Mus musculus Hip1 Huntingtin-interacting protein 1 (entries 1 to 152 of 304)

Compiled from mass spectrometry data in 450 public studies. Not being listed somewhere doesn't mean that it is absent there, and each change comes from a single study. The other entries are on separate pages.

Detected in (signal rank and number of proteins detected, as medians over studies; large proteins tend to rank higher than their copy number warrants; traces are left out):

* spinal cord neural stem cells: rank 75 of 5400 (1 study)
* circle of Willis: rank 140 of 4000 (1 study)
* liver endothelial cells: rank 150 of 4100 (1 study)
* N9 microglia: rank 220 of 6300 (1 study)
* cortical astrocytes: rank 220 of 6500 (1 study)
* glomerular endothelial cells: rank 180 of 4000 (1 study)
* liver sinusoidal endothelial cells: rank 280 of 6500 (1 study)
* mesangial cells: rank 230 of 3500 (1 study)
* B16-F10 cells: rank 380 of 7400 (1 study)
* glomeruli: rank 480 of 9700 (1 study)
* cerebral microvessels: rank 240 of 2300 (1 study)
* embryo head: rank 440 of 7400 (1 study)
* MH22a cells: rank 410 of 6300 (1 study)
* forebrain: rank 500 of 7600 (1 study)
* aortic root: rank 360 of 2400 (1 study)
* NSC-34 cells: rank 630 of 6300 (1 study)
* kidney glomerulus: rank 810 of 8800 (1 study)
* alveolar macrophages: rank 560 of 4000 (1 study)
* orthotopic ovarian tumor: rank 280 of 930 (1 study)
* thoracic aorta: rank 820 of 7900 (1 study)
* bEnd.3 cells: rank 710 of 5300 (2 studies, 580 to 850)
* middle cerebral artery: rank 330 of 1100 (1 study)
* fibroblasts: rank 810 of 6400 (2 studies, 420 to 1200)
* spinal cord stem cell cultures: rank 740 of 4900 (1 study)
* lens: rank 590 of 3100 (2 studies, 560 to 620)
* MutuDC cells: rank 910 of 6400 (1 study)
* neural stem cells: rank 680 of 3600 (4 studies, 120 to 1200)
* anterior presomitic mesoderm: rank 1000 of 7500 (1 study)
* somites: rank 1000 of 7500 (1 study)
* aortic arch: rank 540 of 1900 (2 studies, 350 to 720)
* cortical neurons (Mus musculus with West Nile virus): rank 860 of 4800 (1 study)
* posterior presomitic mesoderm: rank 1100 of 7400 (1 study)
* head: rank 950 of 5800 (1 study)
* peritoneal exudate cells: rank 870 of 4700 (1 study)
* podocytes: rank 960 of 5500 (2 studies, 370 to 1600)
* preosteoclasts: rank 990 of 5600 (1 study)
* brain endothelial cells: rank 750 of 3100 (7 studies, 140 to 1800)
* diaphragm: rank 1100 of 6100 (1 study)
* splenic red pulp macrophages: rank 1100 of 6400 (1 study)
* blastocyst: rank 920 of 4400 (3 studies, 700 to 3000)
* neocortex: rank 1000 of 5100 (1 study)
* dorsal root ganglion macrophages: rank 600 of 1900 (1 study)
* small mesenteric artery: rank 460 of 1100 (1 study)
* macrophages: rank 1000 of 5500 (2 studies, 730 to 1400)
* gonadal white adipocytes: rank 1200 of 7600 (1 study)
* bone marrow-derived macrophages: rank 1000 of 5100 (11 studies, middle half 510 to 1500)
* lung: rank 1100 of 5700 (19 studies, middle half 720 to 1500)
* lung endothelial cells: rank 460 of 900 (1 study)
* retinal progenitor cells: rank 1000 of 4700 (1 study)
* immortalized macrophages: rank 1100 of 4900 (1 study)
* BV-2 cells: rank 1300 of 6200 (3 studies, 420 to 2400)
* aorta: rank 970 of 3600 (5 studies, 470 to 1300)
* glomerulus: rank 1200 of 5100 (4 studies, 540 to 1500)
* superior mesenteric artery: rank 800 of 2400 (1 study)
* peritoneal macrophages: rank 1300 of 6800 (1 study)
* tail tendon: rank 800 of 2300 (1 study)
* embryo: rank 1300 of 5700 (1 study)
* CD8+ T cells: rank 1400 of 7200 (4 studies, 1300 to 2100)
* brainstem: rank 1200 of 5000 (2 studies, 1100 to 1300)
* cardiac outflow tract: rank 1400 of 6200 (1 study)
* peritoneal mast cells: rank 1200 of 4700 (1 study)
* tenocytes: rank 1400 of 6200 (1 study)
* cortical neurons: rank 1300 of 5500 (7 studies, 380 to 2500)
* spermatogonia: rank 1400 of 5900 (2 studies, 1300 to 1400)
* lung fibroblasts: rank 1500 of 7100 (1 study)
* lung adenocarcinoma cells: rank 1400 of 5500 (1 study)
* neural progenitor cells: rank 1300 of 4600 (2 studies, 650 to 1900)
* NCU10K cells: rank 1100 of 3600 (1 study)
* thalamus: rank 1800 of 8800 (1 study)
* pancreatic cancer cells: rank 1600 of 7100 (1 study)
* subcutaneous adipose tissue: rank 1500 of 6200 (2 studies, 1100 to 2000)
* cortical GFP-negative cells: rank 1200 of 3900 (2 studies, 900 to 1500)
* LM3 cells: rank 1500 of 5800 (1 study)
* cardiac endothelial cells: rank 920 of 2100 (1 study)
* J774A.1 cells: rank 1500 of 5900 (1 study)
* primary myoblasts: rank 1300 of 4100 (1 study)
* lens fiber cells: rank 990 of 2300 (1 study)
* muscle stem cells: rank 1600 of 5900 (2 studies, 1500 to 1700)
* mixed forebrain culture: rank 1200 of 3300 (1 study)
* MEF cells: rank 1500 of 5100 (1 study)
* epididymal white adipose tissue: rank 1600 of 5500 (4 studies, 1000 to 2300)
* mIMCD-3 cells: rank 1500 of 5100 (2 studies, 1300 to 1700)
* quadriceps muscle: rank 1500 of 4700 (2 studies, 300 to 2700)
* primary neurons: rank 2100 of 9200 (1 study)
* cultured hippocampal neurons: rank 1500 of 4400 (1 study)
* visceral adipose tissue: rank 1700 of 6300 (2 studies, 1400 to 2100)
* blood basophils: rank 1300 of 3700 (1 study)
* iKras PDAC cells: rank 1600 of 5100 (1 study)
* cortical cultures (Mus musculus with Human alphaherpesvirus 1): rank 1400 of 4100 (1 study)
* B16 cells: rank 1700 of 5600 (1 study)
* C2C12 cells: rank 1800 of 6100 (2 studies, 1700 to 1800)
* C2C12 myotubes: rank 1400 of 3600 (3 studies, 890 to 1800)
* subcutaneous white adipose tissue: rank 1800 of 6100 (3 studies, 1300 to 2000)
* lung tumor: rank 1600 of 5000 (2 studies, 1200 to 2100)
* liver-recruited macrophages: rank 1600 of 4600 (1 study)
* cortical cultures: rank 1600 of 4200 (1 study)
* bone marrow: rank 2100 of 7600 (2 studies, 1800 to 2400)
* dentate gyrus: rank 1700 of 4700 (1 study)
* tendon: rank 1400 of 3000 (2 studies, 1100 to 1600)
* gastruloids: rank 1800 of 5000 (1 study)
* spleen: rank 2200 of 7500 (9 studies, middle half 1600 to 2300)
* Hoxb8-derived macrophages: rank 1800 of 5100 (2 studies, 1400 to 2200)
* heart left ventricle: rank 1700 of 4200 (5 studies, 1100 to 1900)
* prefrontal cortex: rank 1900 of 5600 (4 studies, 1400 to 2800)
* Ba/F3 cells: rank 1800 of 4900 (1 study)
* nucleus pulposus: rank 1700 of 4300 (1 study)
* IMG microglial cells: rank 2300 of 7700 (2 studies, 2000 to 2700)
* Y1 cells: rank 1600 of 3400 (1 study)
* ovary: rank 2200 of 6900 (2 studies, 1100 to 3400)
* brain: rank 2100 of 5800 (32 studies, middle half 1300 to 2800)
* GT1-7 cells: rank 1700 of 3700 (1 study)
* astrocytes: rank 2300 of 6800 (2 studies, 1900 to 2700)
* cerebellum: rank 2200 of 6000 (7 studies, 1500 to 2500)
* cancer-associated fibroblasts: rank 2100 of 5500 (1 study)
* embryonic cerebral cortex: rank 2200 of 6200 (2 studies, 1900 to 2500)
* gonadal adipose tissue: rank 2300 of 6400 (1 study)
* ML-1 cells: rank 2400 of 7000 (1 study)
* olfactory bulb: rank 1700 of 3600 (3 studies, 1500 to 1900)
* cerebral cortex: rank 2200 of 5600 (12 studies, middle half 1700 to 2600)
* spermatocytes: rank 2400 of 7000 (1 study)
* left atrium: rank 2100 of 5300 (2 studies, 1500 to 2700)
* right atrium: rank 2200 of 5500 (2 studies, 1700 to 2600)
* microglia: rank 2500 of 7000 (5 studies, 1700 to 4500)
* NIH-3T3 cells: rank 2100 of 4900 (5 studies, 1100 to 2300)
* calvarial osteoblasts: rank 2100 of 4800 (1 study)
* striatum: rank 2400 of 6100 (6 studies, 980 to 3400)
* blood myeloid cells: rank 2300 of 6000 (1 study)
* pericytes: rank 2200 of 5000 (1 study)
* kidney medullary cells: rank 2000 of 4200 (1 study)
* cortico-hippocampal neurons: rank 1900 of 3800 (1 study)
* cytotoxic T cells: rank 2500 of 6600 (5 studies, 1800 to 2700)
* hippocampus: rank 2200 of 5100 (24 studies, middle half 1800 to 2800)
* lung neutrophils: rank 2000 of 4000 (2 studies, 1300 to 2600)
* embryonic fibroblasts: rank 2400 of 5900 (22 studies, middle half 1600 to 3000)
* sciatic nerve: rank 2500 of 6400 (5 studies, 900 to 3200)
* heart: rank 2200 of 4700 (15 studies, middle half 1700 to 2600)
* bone marrow-derived dendritic cells: rank 1700 of 2900 (2 studies, 1600 to 1800)
* colon: rank 2900 of 8200 (4 studies, 2100 to 5400)
* γδT17 cells: rank 2500 of 6100 (1 study)
* CGR8 cells: rank 2500 of 6000 (1 study)
* neural retina: rank 2600 of 6200 (2 studies, 2300 to 2900)
* forepaw: rank 1900 of 3500 (1 study)
* peripheral nerve: rank 1800 of 2900 (1 study)
* hippocampal neurons: rank 2800 of 7300 (2 studies, 2500 to 3200)
* bone marrow-derived dendritic cells (Mus musculus with Murine coronavirus): rank 1700 of 2600 (1 study)
* frontal cortex: rank 2400 of 5400 (2 studies, 2000 to 2900)
* immortalized bone marrow-derived macrophages: rank 2200 of 4400 (3 studies, 1300 to 2400)
* RAW264.7 cells: rank 2200 of 4500 (2 studies, 950 to 3500)
* CLU177 cells: rank 2200 of 4100 (1 study)
* LLC cells: rank 2500 of 5500 (1 study)
* muscle satellite cells: rank 1800 of 2700 (1 study)
* spinal cord macrophages: rank 3100 of 8400 (1 study)